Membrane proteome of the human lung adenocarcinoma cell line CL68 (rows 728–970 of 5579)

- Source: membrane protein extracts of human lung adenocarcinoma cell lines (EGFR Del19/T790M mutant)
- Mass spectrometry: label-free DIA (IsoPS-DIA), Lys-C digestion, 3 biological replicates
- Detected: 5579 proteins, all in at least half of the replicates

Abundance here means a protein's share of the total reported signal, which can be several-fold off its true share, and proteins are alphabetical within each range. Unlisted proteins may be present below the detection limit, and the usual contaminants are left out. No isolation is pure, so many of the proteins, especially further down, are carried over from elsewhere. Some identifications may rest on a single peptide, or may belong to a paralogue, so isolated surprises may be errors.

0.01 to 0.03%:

| gene | protein id | protein |
| --- | --- | --- |
| ABCB7 | O75027 | Iron-sulfur clusters transporter ABCB7, mitochondrial |
| ACAT1 | P24752 | Acetyl-CoA acetyltransferase, mitochondrial |
| ACBD5 | Q5T8D3 | Acyl-CoA-binding domain-containing protein 5 |
| ACER3 | Q9NUN7 | Alkaline ceramidase 3 |
| ACP2 | P11117 | Lysosomal acid phosphatase |
| ADGRG6 | Q86SQ4 | Adhesion G-protein coupled receptor G6 |
| AIFM1 | O95831 | Apoptosis-inducing factor 1, mitochondrial |
| ALDH2 | P05091 | Aldehyde dehydrogenase, mitochondrial |
| ALG12 | Q9BV10 | Dol-P-Man:Man(7)GlcNAc(2)-PP-Dol alpha-1,6-mannosyltransferase |
| ALG2 | Q9H553 | Alpha-1,3/1,6-mannosyltransferase ALG2 |
| ANKH | Q9HCJ1 | Mineralization regulator ANKH |
| ANKRD22 | Q5VYY1 | Ankyrin repeat domain-containing protein 22 |
| ANXA1 | P04083 | Annexin A1 |
| ARFRP1 | Q13795 | ADP-ribosylation factor-related protein 1 |
| ARL5A | Q9Y689 | ADP-ribosylation factor-like protein 5A |
| ARL5B | Q96KC2 | ADP-ribosylation factor-like protein 5B |
| ARPC4 | P59998 | Actin-related protein 2/3 complex subunit 4 |
| ATP11C | Q8NB49 | Phospholipid-transporting ATPase IG |
| ATP2A3 | Q93084 | Sarcoplasmic/endoplasmic reticulum calcium ATPase 3 |
| ATP2B4 | P23634 | Plasma membrane calcium-transporting ATPase 4 |
| ATP5PO | P48047 | ATP synthase peripheral stalk subunit OSCP, mitochondrial |
| ATP6V0D1 | P61421 | V-type proton ATPase subunit d 1 |
| B3GNT7 | Q8NFL0 | UDP-GlcNAc:betaGal beta-1,3-N-acetylglucosaminyltransferase 7 |
| BAIAP2L1 | Q9UHR4 | BAR/IMD domain-containing adapter protein 2-like 1 |
| BCS1L | Q9Y276 | Mitochondrial chaperone BCS1 |
| BSG | P35613 | Basigin |
| CASK | O14936 | Peripheral plasma membrane protein CASK |
| CCT2 | P78371 | T-complex protein 1 subunit beta |
| CCT5 | P48643 | T-complex protein 1 subunit epsilon |
| CCT6B | Q92526 | T-complex protein 1 subunit zeta-2 |
| CCT7 | Q99832 | T-complex protein 1 subunit eta |
| CCT8 | P50990 | T-complex protein 1 subunit theta |
| CD14 | P08571 | Monocyte differentiation antigen CD14 |
| CDS1 | Q92903 | Phosphatidate cytidylyltransferase 1 |
| CHCHD3 | Q9NX63 | MICOS complex subunit MIC19 |
| CKLF | Q9UBR5 | Chemokine-like factor |
| CLCC1 | Q96S66 | Chloride channel CLIC-like protein 1 |
| CLCN7 | P51798 | H(+)/Cl(-) exchange transporter 7 |
| COA1 | Q9GZY4 | Cytochrome c oxidase assembly factor 1 homolog |
| COQ8B | Q96D53 | Atypical kinase COQ8B, mitochondrial |
| CORO1C | Q9ULV4 | Coronin-1C |
| COX20 | Q5RI15 | Cytochrome c oxidase assembly protein COX20, mitochondrial |
| COX7B | P24311 | Cytochrome c oxidase subunit 7B, mitochondrial |
| CRKL | P46109 | Crk-like protein |
| DDX17 | Q92841 | Probable ATP-dependent RNA helicase DDX17 |
| DDX39B | Q13838 | Spliceosome RNA helicase DDX39B |
| DDX3X | O00571 | ATP-dependent RNA helicase DDX3X |
| DECR1 | Q16698 | 2,4-dienoyl-CoA reductase [(3E)-enoyl-CoA-producing], mitochondrial |
| DNAJB11 | Q9UBS4 | DnaJ homolog subfamily B member 11 |
| DNAJC19 | Q96DA6 | Mitochondrial import inner membrane translocase subunit TIM14 |
| DOCK9 | Q9BZ29 | Dedicator of cytokinesis protein 9 |
| DPM1 | O60762 | Dolichol-phosphate mannosyltransferase subunit 1 |
| DYNC1H1 | Q14204 | Cytoplasmic dynein 1 heavy chain 1 |
| ECHS1 | P30084 | Enoyl-CoA hydratase, mitochondrial |
| EEF2 | P13639 | Elongation factor 2 |
| EHD1 | Q9H4M9 | EH domain-containing protein 1 |
| ELMOD2 | Q8IZ81 | ELMO domain-containing protein 2 |
| EMC4 | Q5J8M3 | ER membrane protein complex subunit 4 |
| ENPP4 | Q9Y6X5 | Bis(5'-adenosyl)-triphosphatase ENPP4 |
| EPB41L5 | Q9HCM4 | Band 4.1-like protein 5 |
| EPS8 | Q12929 | Epidermal growth factor receptor kinase substrate 8 |
| ERBB2 | P04626 | Receptor tyrosine-protein kinase erbB-2 |
| ESYT2 | A0FGR8 | Extended synaptotagmin-2 |
| ETFA | P13804 | Electron transfer flavoprotein subunit alpha, mitochondrial |
| ETFDH | Q16134 | Electron transfer flavoprotein-ubiquinone oxidoreductase, mitochondrial |
| FAF2 | Q96CS3 | FAS-associated factor 2 |
| FAM20B | O75063 | Glycosaminoglycan xylosylkinase |
| FAS | P25445 | Tumor necrosis factor receptor superfamily member 6 |
| FASN | P49327 | Fatty acid synthase |
| FBL | P22087 | rRNA 2'-O-methyltransferase fibrillarin |
| FCGRT | P55899 | IgG receptor FcRn large subunit p51 |
| FIS1 | Q9Y3D6 | Mitochondrial fission 1 protein |
| FITM2 | Q8N6M3 | Acyl-coenzyme A diphosphatase FITM2 |
| FKBP8 | Q14318 | Peptidyl-prolyl cis-trans isomerase FKBP8 |
| FLNB | O75369 | Filamin-B |
| FUNDC2 | Q9BWH2 | FUN14 domain-containing protein 2 |
| GALNT4 | Q8N4A0 | Polypeptide N-acetylgalactosaminyltransferase 4 |
| GALNT6 | Q8NCL4 | Polypeptide N-acetylgalactosaminyltransferase 6 |
| GDAP1 | Q8TB36 | Ganglioside-induced differentiation-associated protein 1 |
| GDE1 | Q9NZC3 | Glycerophosphodiester phosphodiesterase 1 |
| GFM1 | Q96RP9 | Elongation factor G, mitochondrial |
| GLS | O94925 | Glutaminase kidney isoform, mitochondrial |
| GNA11 | P29992 | Guanine nucleotide-binding protein subunit alpha-11 |
| GNB2 | P62879 | Guanine nucleotide-binding protein G(I)/G(S)/G(T) subunit beta-2 |
| GOLIM4 | O00461 | Golgi integral membrane protein 4 |
| GOSR2 | O14653 | Golgi SNAP receptor complex member 2 |
| GOT2 | P00505 | Aspartate aminotransferase, mitochondrial |
| GPRC5A | Q8NFJ5 | Retinoic acid-induced protein 3 |
| GTF2I | P78347 | General transcription factor II-I |
| H1-0 | P07305 | Histone H1.0 |
| HCCS | P53701 | Holocytochrome c-type synthase |
| HLA-H | P01893 | Putative HLA class I histocompatibility antigen, alpha chain H |
| HNRNPA1 | P09651 | Heterogeneous nuclear ribonucleoprotein A1 |
| HNRNPR | O43390 | Heterogeneous nuclear ribonucleoprotein R |
| HSDL1 | Q3SXM5 | Inactive hydroxysteroid dehydrogenase-like protein 1 |
| HTATIP2 | Q9BUP3 | Protein HTATIP2 |
| ICAM2 | P13598 | Intercellular adhesion molecule 2 |
| ICMT | O60725 | Protein-S-isoprenylcysteine O-methyltransferase |
| IDH3B | O43837 | Isocitrate dehydrogenase [NAD] subunit beta, mitochondrial |
| IL1RAP | Q9NPH3 | Interleukin-1 receptor accessory protein |
| ILF2 | Q12905 | Interleukin enhancer-binding factor 2 |
| ILF3 | Q12906 | Interleukin enhancer-binding factor 3 |
| ITM2C | Q9NQX7 | Integral membrane protein 2C |
| JAK1 | P23458 | Tyrosine-protein kinase JAK1 |
| KCNN4 | O15554 | Intermediate conductance calcium-activated potassium channel protein 4 |
| KHDRBS1 | Q07666 | KH domain-containing, RNA-binding, signal transduction-associated protein 1 |
| KIR3DL1 | P43629 | Killer cell immunoglobulin-like receptor 3DL1 |
| KRTCAP2 | Q8N6L1 | Dolichyl-diphosphooligosaccharide--protein glycosyltransferase subunit KCP2 |
| LAMP3 | Q9UQV4 | Lysosome-associated membrane glycoprotein 3 |
| LDLR | P01130 | Low-density lipoprotein receptor |
| LGALS1 | P09382 | Galectin-1 |
| LMBRD2 | Q68DH5 | G-protein coupled receptor-associated protein LMBRD2 |
| LONP1 | P36776 | Lon protease homolog, mitochondrial |
| LRRC8A | Q8IWT6 | Volume-regulated anion channel subunit LRRC8A |
| LRRC8D | Q7L1W4 | Volume-regulated anion channel subunit LRRC8D |
| LSR | Q86X29 | Lipolysis-stimulated lipoprotein receptor |
| LY75 | O60449 | Lymphocyte antigen 75 |
| LYN | P07948 | Tyrosine-protein kinase Lyn |
| MAIP1 | Q8WWC4 | m-AAA protease-interacting protein 1, mitochondrial |
| MAN1A1 | P33908 | Mannosyl-oligosaccharide 1,2-alpha-mannosidase IA |
| MAN1A2 | O60476 | Mannosyl-oligosaccharide 1,2-alpha-mannosidase IB |
| MAN1B1 | Q9UKM7 | Endoplasmic reticulum mannosyl-oligosaccharide 1,2-alpha-mannosidase |
| MERTK | Q12866 | Tyrosine-protein kinase Mer |
| MFN2 | O95140 | Mitofusin-2 |
| MICOS10 | Q5TGZ0 | MICOS complex subunit MIC10 |
| MICOS13 | Q5XKP0 | MICOS complex subunit MIC13 |
| MOSPD2 | Q8NHP6 | Motile sperm domain-containing protein 2 |
| MPZL1 | O95297 | Myelin protein zero-like protein 1 |
| MRPL15 | Q9P015 | Large ribosomal subunit protein uL15m |
| MRPL35 | Q9NZE8 | Large ribosomal subunit protein bL35m |
| MRPL37 | Q9BZE1 | Large ribosomal subunit protein mL37 |
| MRPL43 | Q8N983 | Large ribosomal subunit protein mL43 |
| MRPS34 | P82930 | Small ribosomal subunit protein mS34 |
| MT-ATP6 | P00846 | ATP synthase F(0) complex subunit a |
| MTHFD1L | Q6UB35 | Monofunctional C1-tetrahydrofolate synthase, mitochondrial |
| MTX1 | Q13505 | Metaxin-1 |
| MYO6 | Q9UM54 | Unconventional myosin-VI |
| NCSTN | Q92542 | Nicastrin |
| NDUFA12 | Q9UI09 | NADH dehydrogenase [ubiquinone] 1 alpha subcomplex subunit 12 |
| NDUFA6 | P56556 | NADH dehydrogenase [ubiquinone] 1 alpha subcomplex subunit 6 |
| NOP56 | O00567 | Nucleolar protein 56 |
| NOP58 | Q9Y2X3 | Nucleolar protein 58 |
| NT5C3A | Q9H0P0 | Cytosolic 5'-nucleotidase 3A |
| NTM | Q9P121 | Neurotrimin |
| OCIAD1 | Q9NX40 | OCIA domain-containing protein 1 |
| OSBPL8 | Q9BZF1 | Oxysterol-binding protein-related protein 8 |
| OXA1L | Q15070 | Mitochondrial inner membrane protein OXA1L |
| OXCT1 | P55809 | Succinyl-CoA:3-ketoacid coenzyme A transferase 1, mitochondrial |
| PALS2 | Q9NZW5 | Protein PALS2 |
| PBXIP1 | Q96AQ6 | Pre-B-cell leukemia transcription factor-interacting protein 1 |
| PDE8A | O60658 | High affinity cAMP-specific and IBMX-insensitive 3',5'-cyclic phosphodiesterase 8A |
| PERP | Q96FX8 | p53 apoptosis effector related to PMP-22 |
| PLD1 | Q13393 | Phospholipase D1 |
| PLGRKT | Q9HBL7 | Plasminogen receptor (KT) |
| PNKD | Q8N490 | Probable thioesterase PNKD |
| PRDX1 | Q06830 | Peroxiredoxin-1 |
| PRMT1 | Q99873 | Protein arginine N-methyltransferase 1 |
| PRPF6 | O94906 | Pre-mRNA-processing factor 6 |
| PSMA7 | O14818 | Proteasome subunit alpha type-7 |
| PSMC1 | P62191 | 26S proteasome regulatory subunit 4 |
| PSMC3 | P17980 | 26S proteasome regulatory subunit 6A |
| PSMC5 | P62195 | 26S proteasome regulatory subunit 8 |
| PTK7 | Q13308 | Inactive tyrosine-protein kinase 7 |
| PTPRJ | Q12913 | Receptor-type tyrosine-protein phosphatase eta |
| PYCR1 | P32322 | Pyrroline-5-carboxylate reductase 1, mitochondrial |
| QSOX2 | Q6ZRP7 | Sulfhydryl oxidase 2 |
| RAB29 | O14966 | Ras-related protein Rab-7L1 |
| RAB30 | Q15771 | Ras-related protein Rab-30 |
| RAB37 | Q96AX2 | Ras-related protein Rab-37 |
| RAB4A | P20338 | Ras-related protein Rab-4A |
| RAB5B | P61020 | Ras-related protein Rab-5B |
| RABAC1 | Q9UI14 | Prenylated Rab acceptor protein 1 |
| RER1 | O15258 | Protein RER1 |
| RHOT1 | Q8IXI2 | Mitochondrial Rho GTPase 1 |
| RHOT2 | Q8IXI1 | Mitochondrial Rho GTPase 2 |
| RPL10 | P27635 | Large ribosomal subunit protein uL16 |
| RPL30 | P62888 | Large ribosomal subunit protein eL30 |
| RPL31 | P62899 | Large ribosomal subunit protein eL31 |
| RPL5 | P46777 | Large ribosomal subunit protein uL18 |
| RPS13 | P62277 | Small ribosomal subunit protein uS15 |
| RPS14 | P62263 | Small ribosomal subunit protein uS11 |
| RPS15A | P62244 | Small ribosomal subunit protein uS8 |
| RPS17 | P08708 | Small ribosomal subunit protein eS17 |
| RPS24 | P62847 | Small ribosomal subunit protein eS24 |
| RRAS2 | P62070 | Ras-related protein R-Ras2 |
| RRBP1 | Q9P2E9 | Ribosome-binding protein 1 |
| RTN4 | Q9NQC3 | Reticulon-4 |
| RUSF1 | Q96GQ5 | RUS family member 1 |
| SAR1A | Q9NR31 | Small COPII coat GTPase SAR1A |
| SCARB1 | Q8WTV0 | Scavenger receptor class B member 1 |
| SDF4 | Q9BRK5 | 45 kDa calcium-binding protein |
| SEC61A1 | P61619 | Protein transport protein Sec61 subunit alpha isoform 1 |
| SF3B1 | O75533 | Splicing factor 3B subunit 1 |
| SFXN3 | Q9BWM7 | Sideroflexin-3 |
| SFXN4 | Q6P4A7 | Sideroflexin-4 |
| SLC12A4 | Q9UP95 | Solute carrier family 12 member 4 |
| SLC12A7 | Q9Y666 | Solute carrier family 12 member 7 |
| SLC25A17 | O43808 | Peroxisomal membrane protein PMP34 |
| SLC25A19 | Q9HC21 | Mitochondrial thiamine pyrophosphate carrier |
| SLC25A20 | O43772 | Mitochondrial carnitine/acylcarnitine carrier protein |
| SLC25A22 | Q9H936 | Mitochondrial glutamate carrier 1 |
| SLC25A32 | Q9H2D1 | Solute carrier family 25 member 32 |
| SLC27A4 | Q6P1M0 | Long-chain fatty acid transport protein 4 |
| SLC39A3 | Q9BRY0 | Zinc transporter ZIP3 |
| SLC41A3 | Q96GZ6 | Solute carrier family 41 member 3 |
| SLC9A7 | Q96T83 | Sodium/hydrogen exchanger 7 |
| SLMAP | Q14BN4 | Sarcolemmal membrane-associated protein |
| SNRPA1 | P09661 | U2 small nuclear ribonucleoprotein A' |
| SNRPD1 | P62314 | Small nuclear ribonucleoprotein Sm D1 |
| SORL1 | Q92673 | Sortilin-related receptor |
| SPTBN1 | Q01082 | Spectrin beta chain, non-erythrocytic 1 |
| SQLE | Q14534 | Squalene monooxygenase |
| ST3GAL4 | Q11206 | CMP-N-acetylneuraminate-beta-galactosamide-alpha-2,3-sialyltransferase 4 |
| STOML2 | Q9UJZ1 | Stomatin-like protein 2, mitochondrial |
| STRA6 | Q9BX79 | Receptor for retinol uptake STRA6 |
| STX4 | Q12846 | Syntaxin-4 |
| STX8 | Q9UNK0 | Syntaxin-8 |
| SUCLA2 | Q9P2R7 | Succinate--CoA ligase [ADP-forming] subunit beta, mitochondrial |
| SUCLG1 | P53597 | Succinate--CoA ligase [ADP/GDP-forming] subunit alpha, mitochondrial |
| SUCLG2 | Q96I99 | Succinate--CoA ligase [GDP-forming] subunit beta, mitochondrial |
| TACSTD2 | P09758 | Tumor-associated calcium signal transducer 2 |
| TEX264 | Q9Y6I9 | Testis-expressed protein 264 |
| TMED9 | Q9BVK6 | Transmembrane emp24 domain-containing protein 9 |
| TMEM14C | Q9P0S9 | Transmembrane protein 14C |
| TMEM165 | Q9HC07 | Putative divalent cation/proton antiporter TMEM165 |
| TMEM41B | Q5BJD5 | Transmembrane protein 41B |
| TMEM50A | O95807 | Transmembrane protein 50A |
| TMEM62 | Q0P6H9 | Transmembrane protein 62 |
| TMEM63B | Q5T3F8 | Mechanosensitive cation channel TMEM63B |
| TMEM65 | Q6PI78 | Transmembrane protein 65 |
| TMEM70 | Q9BUB7 | Transmembrane protein 70, mitochondrial |
| TOR1AIP1 | Q5JTV8 | Torsin-1A-interacting protein 1 |
| TOR1AIP2 | Q8NFQ8 | Torsin-1A-interacting protein 2 |
| TRABD | Q9H4I3 | TraB domain-containing protein |
| TSPAN6 | O43657 | Tetraspanin-6 |
| TTMP | Q5BVD1 | TPA-induced transmembrane protein |
| TYW1 | Q9NV66 | S-adenosyl-L-methionine-dependent tRNA 4-demethylwyosine synthase TYW1 |
| UNC93B1 | Q9H1C4 | Protein unc-93 homolog B1 |
| VKORC1L1 | Q8N0U8 | Vitamin K epoxide reductase complex subunit 1-like protein 1 |
| XRCC6 | P12956 | X-ray repair cross-complementing protein 6 |
| XXYLT1 | Q8NBI6 | Xyloside xylosyltransferase 1 |
| ZDHHC13 | Q8IUH4 | Palmitoyltransferase ZDHHC13 |
| ZDHHC5 | Q9C0B5 | Palmitoyltransferase ZDHHC5 |